**IARS2, Isoleucine--tRNA ligase, mitochondrial, Macaca fascicularis**

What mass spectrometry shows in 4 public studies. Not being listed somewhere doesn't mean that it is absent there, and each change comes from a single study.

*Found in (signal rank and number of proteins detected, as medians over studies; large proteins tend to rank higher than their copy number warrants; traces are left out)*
sperm	rank 110 of 1500 (1 study)
cerebral cortex	rank 820 of 5300 (1 study)
spinal cord	rank 1100 of 5200 (1 study)
liver	rank 1300 of 4300 (1 study)

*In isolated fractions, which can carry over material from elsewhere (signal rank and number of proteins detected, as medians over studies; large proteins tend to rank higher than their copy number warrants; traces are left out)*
cerebral cortex, synaptosomes	rank 1100 of 7900 (1 study)